## RL7 (60S ribosomal protein L7), Salmo salar

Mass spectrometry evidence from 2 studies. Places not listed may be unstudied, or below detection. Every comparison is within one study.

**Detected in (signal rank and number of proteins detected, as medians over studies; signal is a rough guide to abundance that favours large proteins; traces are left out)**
• pituitary gland; #300 of 9400 (1 study)
• telencephalon; #680 of 9700 (1 study)
• skin mucus; #240 of 860 (1 study)
• optic tectum; #1800 of 9400 (1 study)
• cerebellum; #2600 of 9300 (1 study)
• medulla oblongata; #3000 of 9100 (1 study)